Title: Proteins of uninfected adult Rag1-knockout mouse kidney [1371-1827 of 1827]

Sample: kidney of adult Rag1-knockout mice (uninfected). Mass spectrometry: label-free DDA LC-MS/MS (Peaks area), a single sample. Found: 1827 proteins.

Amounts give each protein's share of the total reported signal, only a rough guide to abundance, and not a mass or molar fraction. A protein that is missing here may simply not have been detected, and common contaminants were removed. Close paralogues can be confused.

{"symbol": "Myo18a", "amount (ppm)": 17}
{"symbol": "Gnaq", "amount (ppm)": 17}
{"symbol": "Gabarapl2", "amount (ppm)": 17}
{"symbol": "Ostf1", "amount (ppm)": 17}
{"symbol": "Jup", "amount (ppm)": 16}
{"symbol": "Rnps1", "amount (ppm)": 16}
{"symbol": "Hspa4l", "amount (ppm)": 16}
{"symbol": "Dctn1", "amount (ppm)": 16}
{"symbol": "Ogdhl", "amount (ppm)": 16}
{"symbol": "Atp6v0c", "amount (ppm)": 16}
{"symbol": "Pygb", "amount (ppm)": 16}
{"symbol": "Serpina1a", "amount (ppm)": 16}
{"symbol": "Ppt1", "amount (ppm)": 16}
{"symbol": "Mpv17", "amount (ppm)": 16}
{"symbol": "Cd151", "amount (ppm)": 16}
{"symbol": "Pbld2", "amount (ppm)": 16}
{"symbol": "Lmo7", "amount (ppm)": 16}
{"symbol": "Uba2", "amount (ppm)": 16}
{"symbol": "Gps1", "amount (ppm)": 16}
{"symbol": "Lima1", "amount (ppm)": 16}
{"symbol": "Sigirr", "amount (ppm)": 16}
{"symbol": "Gnai3", "amount (ppm)": 16}
{"symbol": "Mrpl41", "amount (ppm)": 16}
{"symbol": "Ruvbl1", "amount (ppm)": 16}
{"symbol": "Ptbp3", "amount (ppm)": 16}
{"symbol": "Ca5b", "amount (ppm)": 16}
{"symbol": "Timm29", "amount (ppm)": 16}
{"symbol": "Reps1", "amount (ppm)": 16}
{"symbol": "Trim28", "amount (ppm)": 16}
{"symbol": "Stx3", "amount (ppm)": 16}
{"symbol": "RTRAF", "amount (ppm)": 16}
{"symbol": "Pygl", "amount (ppm)": 16}
{"symbol": "Farsa", "amount (ppm)": 16}
{"symbol": "Dek", "amount (ppm)": 15}
{"symbol": "Psme3", "amount (ppm)": 15}
{"symbol": "Mfsd4b5", "amount (ppm)": 15}
{"symbol": "Mlycd", "amount (ppm)": 15}
{"symbol": "Yars", "amount (ppm)": 15}
{"symbol": "Yars1", "amount (ppm)": 15}
{"symbol": "Klc4", "amount (ppm)": 15}
{"symbol": "Rap1b", "amount (ppm)": 15}
{"symbol": "Napa", "amount (ppm)": 15}
{"symbol": "Snf8", "amount (ppm)": 15}
{"symbol": "Serpinf2", "amount (ppm)": 15}
{"symbol": "Stxbp2", "amount (ppm)": 15}
{"symbol": "Pycr3", "amount (ppm)": 15}
{"symbol": "Snrpg", "amount (ppm)": 15}
{"symbol": "Ptges3", "amount (ppm)": 15}
{"symbol": "Dpp3", "amount (ppm)": 15}
{"symbol": "Sf3b2", "amount (ppm)": 15}
{"symbol": "Aprt", "amount (ppm)": 15}
{"symbol": "Coq7", "amount (ppm)": 15}
{"symbol": "Mettl7a2", "amount (ppm)": 15}
{"symbol": "Mettl7a3", "amount (ppm)": 15}
{"symbol": "Ppid", "amount (ppm)": 15}
{"symbol": "Slc25a51", "amount (ppm)": 15}
{"symbol": "Ssr2", "amount (ppm)": 14}
{"symbol": "Rab3ip", "amount (ppm)": 14}
{"symbol": "Atp2b1", "amount (ppm)": 14}
{"symbol": "Slc27a4", "amount (ppm)": 14}
{"symbol": "Htra2", "amount (ppm)": 14}
{"symbol": "Itih2", "amount (ppm)": 14}
{"symbol": "Slc6a18", "amount (ppm)": 14}
{"symbol": "Ufc1", "amount (ppm)": 14}
{"symbol": "Arfgef2", "amount (ppm)": 14}
{"symbol": "Matr3", "amount (ppm)": 14}
{"symbol": "Brwd3", "amount (ppm)": 14}
{"symbol": "Prkar1a", "amount (ppm)": 14}
{"symbol": "FAM120A", "amount (ppm)": 14}
{"symbol": "Glod5", "amount (ppm)": 14}
{"symbol": "Nt5c2", "amount (ppm)": 14}
{"symbol": "Esyt1", "amount (ppm)": 13}
{"symbol": "Prpf8", "amount (ppm)": 13}
{"symbol": "Bgn", "amount (ppm)": 13}
{"symbol": "Rab5b", "amount (ppm)": 13}
{"symbol": "Coro7", "amount (ppm)": 13}
{"symbol": "Ccar1", "amount (ppm)": 13}
{"symbol": "Coro1a", "amount (ppm)": 13}
{"symbol": "Mrpl47", "amount (ppm)": 13}
{"symbol": "Emc2", "amount (ppm)": 13}
{"symbol": "H2afz", "amount (ppm)": 13}
{"symbol": "Pacsin3", "amount (ppm)": 13}
{"symbol": "Snrpb2", "amount (ppm)": 13}
{"symbol": "Apoa4", "amount (ppm)": 13}
{"symbol": "Hnrnpdl", "amount (ppm)": 13}
{"symbol": "Fxr1", "amount (ppm)": 13}
{"symbol": "Stt3a", "amount (ppm)": 13}
{"symbol": "Tnfaip8", "amount (ppm)": 13}
{"symbol": "Lrrc47", "amount (ppm)": 13}
{"symbol": "Rer1", "amount (ppm)": 13}
{"symbol": "Atad1", "amount (ppm)": 12}
{"symbol": "Clpx", "amount (ppm)": 12}
{"symbol": "Snx9", "amount (ppm)": 12}
{"symbol": "Cox15", "amount (ppm)": 12}
{"symbol": "Bub3", "amount (ppm)": 12}
{"symbol": "Scfd1", "amount (ppm)": 12}
{"symbol": "Phyh", "amount (ppm)": 12}
{"symbol": "Scrn3", "amount (ppm)": 12}
{"symbol": "Map2k2", "amount (ppm)": 12}
{"symbol": "Adprs", "amount (ppm)": 12}
{"symbol": "Fis1", "amount (ppm)": 12}
{"symbol": "Fkbp8", "amount (ppm)": 12}
{"symbol": "Apip", "amount (ppm)": 12}
{"symbol": "Slc25a42", "amount (ppm)": 12}
{"symbol": "Anp32b", "amount (ppm)": 12}
{"symbol": "Plaa", "amount (ppm)": 12}
{"symbol": "Faf2", "amount (ppm)": 11}
{"symbol": "Dpyd", "amount (ppm)": 11}
{"symbol": "Camk2d", "amount (ppm)": 11}
{"symbol": "Psmb8", "amount (ppm)": 11}
{"symbol": "Nop56", "amount (ppm)": 11}
{"symbol": "Phgdh", "amount (ppm)": 11}
{"symbol": "Nt5c", "amount (ppm)": 11}
{"symbol": "Stx7", "amount (ppm)": 11}
{"symbol": "Fabp5", "amount (ppm)": 11}
{"symbol": "Macf1", "amount (ppm)": 11}
{"symbol": "Farsb", "amount (ppm)": 11}
{"symbol": "Apex1", "amount (ppm)": 11}
{"symbol": "Impa2", "amount (ppm)": 11}
{"symbol": "Mrpl19", "amount (ppm)": 10}
{"symbol": "Papss1", "amount (ppm)": 10}
{"symbol": "Gyg", "amount (ppm)": 10}
{"symbol": "Gyg1", "amount (ppm)": 10}
{"symbol": "Usp9y", "amount (ppm)": 10}
{"symbol": "Cse1l", "amount (ppm)": 10}
{"symbol": "Stat1", "amount (ppm)": 10}
{"symbol": "Tra2b", "amount (ppm)": 10}
{"symbol": "Eif3h", "amount (ppm)": 10}
{"symbol": "Actbl2", "amount (ppm)": 10}
{"symbol": "Dpysl3", "amount (ppm)": 10}
{"symbol": "Pabpc4", "amount (ppm)": 10}
{"symbol": "Fus", "amount (ppm)": 10}
{"symbol": "Rps27", "amount (ppm)": 9.9}
{"symbol": "Dera", "amount (ppm)": 9.9}
{"symbol": "Slc27a1", "amount (ppm)": 9.7}
{"symbol": "Mpi", "amount (ppm)": 9.7}
{"symbol": "Abcb7", "amount (ppm)": 9.7}
{"symbol": "Cpox", "amount (ppm)": 9.6}
{"symbol": "Erlin1", "amount (ppm)": 9.6}
{"symbol": "Srp72", "amount (ppm)": 9.6}
{"symbol": "Mrps23", "amount (ppm)": 9.6}
{"symbol": "Grb2", "amount (ppm)": 9.4}
{"symbol": "Cops5", "amount (ppm)": 9.4}
{"symbol": "Mmaa", "amount (ppm)": 9.3}
{"symbol": "Nedd4", "amount (ppm)": 9.2}
{"symbol": "Neu1", "amount (ppm)": 9.2}
{"symbol": "Ccdc51", "amount (ppm)": 9.2}
{"symbol": "Chp1", "amount (ppm)": 9.1}
{"symbol": "Spcs2", "amount (ppm)": 9.1}
{"symbol": "Lnpep", "amount (ppm)": 9.1}
{"symbol": "Clpb", "amount (ppm)": 9}
{"symbol": "Ankfy1", "amount (ppm)": 9}
{"symbol": "Nagk", "amount (ppm)": 9}
{"symbol": "Nmt1", "amount (ppm)": 9}
{"symbol": "Arfip1", "amount (ppm)": 9}
{"symbol": "Srrm1", "amount (ppm)": 8.9}
{"symbol": "Cops2", "amount (ppm)": 8.8}
{"symbol": "Ilf2", "amount (ppm)": 8.7}
{"symbol": "Sf3a3", "amount (ppm)": 8.7}
{"symbol": "Rap1gds1", "amount (ppm)": 8.6}
{"symbol": "Sf1", "amount (ppm)": 8.6}
{"symbol": "Prps2", "amount (ppm)": 8.5}
{"symbol": "Ap1m2", "amount (ppm)": 8.5}
{"symbol": "Rbm47", "amount (ppm)": 8.4}
{"symbol": "Oxsr1", "amount (ppm)": 8.4}
{"symbol": "Tjp2", "amount (ppm)": 8.4}
{"symbol": "Gmds", "amount (ppm)": 8.3}
{"symbol": "Sbds", "amount (ppm)": 8.3}
{"symbol": "L3hypdh", "amount (ppm)": 8.2}
{"symbol": "Sh3gl1", "amount (ppm)": 8.1}
{"symbol": "Ryr2", "amount (ppm)": 8.1}
{"symbol": "Utrn", "amount (ppm)": 8}
{"symbol": "Ptpn6", "amount (ppm)": 8}
{"symbol": "Sec23ip", "amount (ppm)": 8}
{"symbol": "Mcur1", "amount (ppm)": 8}
{"symbol": "Mia3", "amount (ppm)": 7.9}
{"symbol": "Zbtb8os", "amount (ppm)": 7.9}
{"symbol": "Nudt12", "amount (ppm)": 7.9}
{"symbol": "Tsn", "amount (ppm)": 7.9}
{"symbol": "Hcfc1", "amount (ppm)": 7.8}
{"symbol": "U2af2", "amount (ppm)": 7.8}
{"symbol": "Purb", "amount (ppm)": 7.8}
{"symbol": "Des", "amount (ppm)": 7.7}
{"symbol": "Rcc1", "amount (ppm)": 7.5}
{"symbol": "Tpd52l2", "amount (ppm)": 7.5}
{"symbol": "Mrps9", "amount (ppm)": 7.5}
{"symbol": "Ptpn11", "amount (ppm)": 7.4}
{"symbol": "Hck", "amount (ppm)": 7.4}
{"symbol": "Fyn", "amount (ppm)": 7.4}
{"symbol": "Lck", "amount (ppm)": 7.4}
{"symbol": "Tmem43", "amount (ppm)": 7.3}
{"symbol": "Mgst3", "amount (ppm)": 7.3}
{"symbol": "Fuom", "amount (ppm)": 7.2}
{"symbol": "Cpne3", "amount (ppm)": 7.2}
{"symbol": "Srsf6", "amount (ppm)": 7.2}
{"symbol": "Thap4", "amount (ppm)": 7.1}
{"symbol": "Pafah2", "amount (ppm)": 7.1}
{"symbol": "Abcb1b", "amount (ppm)": 7.1}
{"symbol": "Abcb1a", "amount (ppm)": 7.1}
{"symbol": "Dhtkd1", "amount (ppm)": 7.1}
{"symbol": "Eif4g2", "amount (ppm)": 7}
{"symbol": "Cracr2a", "amount (ppm)": 7}
{"symbol": "Septin5", "amount (ppm)": 7}
{"symbol": "Pard6b", "amount (ppm)": 7}
{"symbol": "Pxmp4", "amount (ppm)": 7}
{"symbol": "Msi2", "amount (ppm)": 7}
{"symbol": "Plekha7", "amount (ppm)": 7}
{"symbol": "Eif3m", "amount (ppm)": 6.9}
{"symbol": "Mri1", "amount (ppm)": 6.9}
{"symbol": "Epn3", "amount (ppm)": 6.7}
{"symbol": "Epn1", "amount (ppm)": 6.7}
{"symbol": "Ap3b1", "amount (ppm)": 6.7}
{"symbol": "Mapt", "amount (ppm)": 6.6}
{"symbol": "Ppp5c", "amount (ppm)": 6.6}
{"symbol": "Myo1d", "amount (ppm)": 6.6}
{"symbol": "Eps8l2", "amount (ppm)": 6.6}
{"symbol": "Srrt", "amount (ppm)": 6.6}
{"symbol": "Vill", "amount (ppm)": 6.6}
{"symbol": "Gda", "amount (ppm)": 6.6}
{"symbol": "Pdk3", "amount (ppm)": 6.5}
{"symbol": "Rheb", "amount (ppm)": 6.4}
{"symbol": "Chd4", "amount (ppm)": 6.4}
{"symbol": "Ist1", "amount (ppm)": 6.3}
{"symbol": "Upf1", "amount (ppm)": 6.3}
{"symbol": "Gmppb", "amount (ppm)": 6.2}
{"symbol": "Lamp1", "amount (ppm)": 6.2}
{"symbol": "Rad23b", "amount (ppm)": 6.1}
{"symbol": "Ap3d1", "amount (ppm)": 6.1}
{"symbol": "Exoc4", "amount (ppm)": 6.1}
{"symbol": "Rbm25", "amount (ppm)": 6.1}
{"symbol": "Abcf1", "amount (ppm)": 6.1}
{"symbol": "Acss3", "amount (ppm)": 6.1}
{"symbol": "Gbp2", "amount (ppm)": 6}
{"symbol": "Fubp1", "amount (ppm)": 6}
{"symbol": "Smarca2", "amount (ppm)": 6}
{"symbol": "Atp6v1f", "amount (ppm)": 6}
{"symbol": "Tmem256", "amount (ppm)": 5.9}
{"symbol": "Ppp2cb", "amount (ppm)": 5.8}
{"symbol": "Ppp2ca", "amount (ppm)": 5.8}
{"symbol": "Ankrd11", "amount (ppm)": 5.8}
{"symbol": "Cpm", "amount (ppm)": 5.8}
{"symbol": "Ppp1cc", "amount (ppm)": 5.8}
{"symbol": "Cops3", "amount (ppm)": 5.8}
{"symbol": "Tial1", "amount (ppm)": 5.7}
{"symbol": "Ugt2a3", "amount (ppm)": 5.7}
{"symbol": "Ugt2a1", "amount (ppm)": 5.7}
{"symbol": "Ugt2a2", "amount (ppm)": 5.7}
{"symbol": "Gm43638", "amount (ppm)": 5.7}
{"symbol": "Eif2s3x", "amount (ppm)": 5.7}
{"symbol": "Hspa2", "amount (ppm)": 5.7}
{"symbol": "Tns2", "amount (ppm)": 5.7}
{"symbol": "Plxnb2", "amount (ppm)": 5.7}
{"symbol": "Efhd1", "amount (ppm)": 5.7}
{"symbol": "Gnai1", "amount (ppm)": 5.6}
{"symbol": "Cutc", "amount (ppm)": 5.6}
{"symbol": "Tcea1", "amount (ppm)": 5.6}
{"symbol": "Llgl2", "amount (ppm)": 5.6}
{"symbol": "Arl6", "amount (ppm)": 5.5}
{"symbol": "H2az1", "amount (ppm)": 5.5}
{"symbol": "H2az2", "amount (ppm)": 5.5}
{"symbol": "Sar1b", "amount (ppm)": 5.4}
{"symbol": "Pdcd6", "amount (ppm)": 5.4}
{"symbol": "Pfas", "amount (ppm)": 5.4}
{"symbol": "Galnt11", "amount (ppm)": 5.3}
{"symbol": "Ctbp1", "amount (ppm)": 5.3}
{"symbol": "Myl9", "amount (ppm)": 5.3}
{"symbol": "Ppp6c", "amount (ppm)": 5.3}
{"symbol": "Rpl18a", "amount (ppm)": 5.3}
{"symbol": "Ppp1r11", "amount (ppm)": 5.3}
{"symbol": "Dnajc8", "amount (ppm)": 5.2}
{"symbol": "Hscb", "amount (ppm)": 5.2}
{"symbol": "Fam129a", "amount (ppm)": 5.2}
{"symbol": "Niban1", "amount (ppm)": 5.2}
{"symbol": "Pdk2", "amount (ppm)": 5.2}
{"symbol": "H1-5", "amount (ppm)": 5.2}
{"symbol": "Glrx3", "amount (ppm)": 5.1}
{"symbol": "Cfi", "amount (ppm)": 5.1}
{"symbol": "Adam10", "amount (ppm)": 5.1}
{"symbol": "Eftud2", "amount (ppm)": 5.1}
{"symbol": "Cab39", "amount (ppm)": 5}
{"symbol": "Sec23b", "amount (ppm)": 5}
{"symbol": "Cttn", "amount (ppm)": 5}
{"symbol": "Nln", "amount (ppm)": 5}
{"symbol": "Grsf1", "amount (ppm)": 5}
{"symbol": "Vps4b", "amount (ppm)": 4.9}
{"symbol": "Sar1a", "amount (ppm)": 4.9}
{"symbol": "Cd2ap", "amount (ppm)": 4.9}
{"symbol": "Rpl9-ps1", "amount (ppm)": 4.8}
{"symbol": "Dnajb1", "amount (ppm)": 4.8}
{"symbol": "Ddah2", "amount (ppm)": 4.8}
{"symbol": "Krt8", "amount (ppm)": 4.8}
{"symbol": "Vps4a", "amount (ppm)": 4.7}
{"symbol": "Sgpl1", "amount (ppm)": 4.7}
{"symbol": "Prrc1", "amount (ppm)": 4.7}
{"symbol": "Ano6", "amount (ppm)": 4.6}
{"symbol": "Tars1", "amount (ppm)": 4.6}
{"symbol": "Kif13b", "amount (ppm)": 4.6}
{"symbol": "Rufy3", "amount (ppm)": 4.6}
{"symbol": "Trnt1", "amount (ppm)": 4.6}
{"symbol": "Dnajc13", "amount (ppm)": 4.6}
{"symbol": "Fam98b", "amount (ppm)": 4.6}
{"symbol": "Trpv4", "amount (ppm)": 4.5}
{"symbol": "Mybbp1a", "amount (ppm)": 4.5}
{"symbol": "Uso1", "amount (ppm)": 4.5}
{"symbol": "Hmbs", "amount (ppm)": 4.5}
{"symbol": "Hsd17b11", "amount (ppm)": 4.5}
{"symbol": "Ugt1a6", "amount (ppm)": 4.5}
{"symbol": "Ccdc93", "amount (ppm)": 4.4}
{"symbol": "Hspa12a", "amount (ppm)": 4.4}
{"symbol": "Slc6a6", "amount (ppm)": 4.4}
{"symbol": "Smc3", "amount (ppm)": 4.3}
{"symbol": "Hspg2", "amount (ppm)": 4.3}
{"symbol": "Dbnl", "amount (ppm)": 4.3}
{"symbol": "Hmox2", "amount (ppm)": 4.3}
{"symbol": "Prmt5", "amount (ppm)": 4.3}
{"symbol": "Gns", "amount (ppm)": 4.2}
{"symbol": "Rtn4", "amount (ppm)": 4.2}
{"symbol": "Cnn2", "amount (ppm)": 4.2}
{"symbol": "Akr1b7", "amount (ppm)": 4.1}
{"symbol": "Psat1", "amount (ppm)": 4.1}
{"symbol": "Raly", "amount (ppm)": 4}
{"symbol": "Nsdhl", "amount (ppm)": 3.9}
{"symbol": "Pkp4", "amount (ppm)": 3.9}
{"symbol": "Smc1a", "amount (ppm)": 3.8}
{"symbol": "Atl3", "amount (ppm)": 3.8}
{"symbol": "H2-K1", "amount (ppm)": 3.8}
{"symbol": "Hnrnpr", "amount (ppm)": 3.7}
{"symbol": "Hdgfl3", "amount (ppm)": 3.7}
{"symbol": "H2aj", "amount (ppm)": 3.7}
{"symbol": "H2ac25", "amount (ppm)": 3.7}
{"symbol": "Hist1h2ap", "amount (ppm)": 3.7}
{"symbol": "H2ac12", "amount (ppm)": 3.7}
{"symbol": "H2ac13", "amount (ppm)": 3.7}
{"symbol": "Hist1h2an", "amount (ppm)": 3.7}
{"symbol": "H2ac7", "amount (ppm)": 3.7}
{"symbol": "H2ac15", "amount (ppm)": 3.7}
{"symbol": "H2ac6", "amount (ppm)": 3.7}
{"symbol": "H2ac11", "amount (ppm)": 3.7}
{"symbol": "Hist1h2af", "amount (ppm)": 3.7}
{"symbol": "H2ac8", "amount (ppm)": 3.7}
{"symbol": "Hist1h2ao", "amount (ppm)": 3.7}
{"symbol": "H2ax", "amount (ppm)": 3.7}
{"symbol": "H2afj", "amount (ppm)": 3.7}
{"symbol": "Hook3", "amount (ppm)": 3.7}
{"symbol": "H2ac4", "amount (ppm)": 3.7}
{"symbol": "Stat3", "amount (ppm)": 3.6}
{"symbol": "Yars2", "amount (ppm)": 3.6}
{"symbol": "Plin3", "amount (ppm)": 3.6}
{"symbol": "Stx12", "amount (ppm)": 3.5}
{"symbol": "RO60", "amount (ppm)": 3.5}
{"symbol": "Mfge8", "amount (ppm)": 3.4}
{"symbol": "Cbr3", "amount (ppm)": 3.4}
{"symbol": "Ppp2r2a", "amount (ppm)": 3.4}
{"symbol": "Emc1", "amount (ppm)": 3.3}
{"symbol": "Eps8", "amount (ppm)": 3.3}
{"symbol": "Ago2", "amount (ppm)": 3.3}
{"symbol": "Ank1", "amount (ppm)": 3.3}
{"symbol": "Ermp1", "amount (ppm)": 3.2}
{"symbol": "Asph", "amount (ppm)": 3.2}
{"symbol": "Rigi", "amount (ppm)": 3.1}
{"symbol": "Gna14", "amount (ppm)": 3.1}
{"symbol": "Dcakd", "amount (ppm)": 3}
{"symbol": "Tuba1a", "amount (ppm)": 3}
{"symbol": "Exoc2", "amount (ppm)": 3}
{"symbol": "Psmb9", "amount (ppm)": 3}
{"symbol": "Fam20b", "amount (ppm)": 2.9}
{"symbol": "Ipo5", "amount (ppm)": 2.9}
{"symbol": "Stxbp3", "amount (ppm)": 2.9}
{"symbol": "Mia2", "amount (ppm)": 2.9}
{"symbol": "Usp9x", "amount (ppm)": 2.8}
{"symbol": "Flii", "amount (ppm)": 2.8}
{"symbol": "Dnm2", "amount (ppm)": 2.8}
{"symbol": "Ube2z", "amount (ppm)": 2.8}
{"symbol": "Itih1", "amount (ppm)": 2.8}
{"symbol": "Rab17", "amount (ppm)": 2.8}
{"symbol": "Podxl", "amount (ppm)": 2.7}
{"symbol": "Iars1", "amount (ppm)": 2.7}
{"symbol": "Cgnl1", "amount (ppm)": 2.7}
{"symbol": "H2-D1", "amount (ppm)": 2.7}
{"symbol": "Git1", "amount (ppm)": 2.6}
{"symbol": "Acot3", "amount (ppm)": 2.6}
{"symbol": "Myl12a", "amount (ppm)": 2.6}
{"symbol": "Cul3", "amount (ppm)": 2.5}
{"symbol": "Rab11a", "amount (ppm)": 2.5}
{"symbol": "Atp2b4", "amount (ppm)": 2.5}
{"symbol": "Ddx46", "amount (ppm)": 2.5}
{"symbol": "Vps25", "amount (ppm)": 2.5}
{"symbol": "Hexa", "amount (ppm)": 2.5}
{"symbol": "Lonp2", "amount (ppm)": 2.5}
{"symbol": "Echdc1", "amount (ppm)": 2.4}
{"symbol": "Polr2e", "amount (ppm)": 2.4}
{"symbol": "Nsun2", "amount (ppm)": 2.4}
{"symbol": "Api5", "amount (ppm)": 2.3}
{"symbol": "Enpp6", "amount (ppm)": 2.3}
{"symbol": "Cab39l", "amount (ppm)": 2.3}
{"symbol": "Septin14", "amount (ppm)": 2.3}
{"symbol": "Sept14", "amount (ppm)": 2.3}
{"symbol": "Sae1", "amount (ppm)": 2.2}
{"symbol": "Dysf", "amount (ppm)": 2.2}
{"symbol": "Gart", "amount (ppm)": 2.2}
{"symbol": "Gtf2i", "amount (ppm)": 2.2}
{"symbol": "Trim25", "amount (ppm)": 2.1}
{"symbol": "Snx7", "amount (ppm)": 2.1}
{"symbol": "Epb41l5", "amount (ppm)": 2.1}
{"symbol": "Serpina3m", "amount (ppm)": 2}
{"symbol": "Sec24b", "amount (ppm)": 2}
{"symbol": "Ero1a", "amount (ppm)": 2}
{"symbol": "Ewsr1", "amount (ppm)": 2}
{"symbol": "Ilf3", "amount (ppm)": 2}
{"symbol": "Ecpas", "amount (ppm)": 2}
{"symbol": "Ccar2", "amount (ppm)": 2}
{"symbol": "Rab5a", "amount (ppm)": 1.9}
{"symbol": "Cast", "amount (ppm)": 1.9}
{"symbol": "Ybx3", "amount (ppm)": 1.8}
{"symbol": "Acnat2", "amount (ppm)": 1.8}
{"symbol": "Col6a3", "amount (ppm)": 1.8}
{"symbol": "Gcn1", "amount (ppm)": 1.7}
{"symbol": "Gm43302", "amount (ppm)": 1.7}
{"symbol": "Gbp9", "amount (ppm)": 1.7}
{"symbol": "Ckap5", "amount (ppm)": 1.7}
{"symbol": "Itpr2", "amount (ppm)": 1.7}
{"symbol": "Trappc8", "amount (ppm)": 1.6}
{"symbol": "Exoc8", "amount (ppm)": 1.6}
{"symbol": "Lamp2", "amount (ppm)": 1.6}
{"symbol": "Ces1e", "amount (ppm)": 1.5}
{"symbol": "Gsta1", "amount (ppm)": 1.5}
{"symbol": "Gusb", "amount (ppm)": 1.4}
{"symbol": "Aldh1a7", "amount (ppm)": 1.3}
{"symbol": "Prdx4", "amount (ppm)": 1.3}
{"symbol": "Clip2", "amount (ppm)": 1.2}
{"symbol": "Nploc4", "amount (ppm)": 1.2}
{"symbol": "Tnpo1", "amount (ppm)": 1.2}
{"symbol": "Ccdc22", "amount (ppm)": 1.1}
{"symbol": "Nudt21", "amount (ppm)": 1.1}
{"symbol": "Cnn3", "amount (ppm)": 1.1}
{"symbol": "Urod", "amount (ppm)": 1}
{"symbol": "H2-Q10", "amount (ppm)": 1}
{"symbol": "Tor1aip1", "amount (ppm)": 0.97}
{"symbol": "Renbp", "amount (ppm)": 0.96}
{"symbol": "Tgfbi", "amount (ppm)": 0.91}
{"symbol": "Ipo7", "amount (ppm)": 0.85}
{"symbol": "Rps6ka1", "amount (ppm)": 0.85}
{"symbol": "Rps6ka3", "amount (ppm)": 0.85}
{"symbol": "Cyp2d22", "amount (ppm)": 0.83}
{"symbol": "Hspa12b", "amount (ppm)": 0.83}
{"symbol": "Cmas", "amount (ppm)": 0.71}
{"symbol": "Rab35", "amount (ppm)": 0.67}
{"symbol": "Atl2", "amount (ppm)": 0.61}
{"symbol": "Cul4b", "amount (ppm)": 0.53}
{"symbol": "Pdk1", "amount (ppm)": 0.53}
{"symbol": "Mfn2", "amount (ppm)": 0.52}
{"symbol": "Dync1i2", "amount (ppm)": 0.46}
{"symbol": "Kpna4", "amount (ppm)": 0.44}
{"symbol": "Pex6", "amount (ppm)": 0.38}
{"symbol": "Huwe1", "amount (ppm)": 0.19}
{"symbol": "Mroh1", "amount (ppm)": 0.15}
{"symbol": "Mfn1", "amount (ppm)": 0.081}